## Casein kinase I isoform gamma-1 (CSNK1G1), Gallus gallus

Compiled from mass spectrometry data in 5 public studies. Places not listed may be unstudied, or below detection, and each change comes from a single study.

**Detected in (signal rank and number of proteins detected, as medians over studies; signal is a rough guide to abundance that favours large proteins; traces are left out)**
- midbrain	no. 1900 of 5800 (1 study)
- bursa of Fabricius (Gallus gallus with Reticuloendotheliosis virus)	no. 2500 of 5600 (1 study)
- chondrogenic micromass culture	no. 3200 of 5900 (1 study)
- brain	no. 3800 of 6300 (1 study)

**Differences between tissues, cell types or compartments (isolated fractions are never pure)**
- migrasomes (collagen) vs cell body — Gallus gallus embryo cells — 2.3× higher (n=3)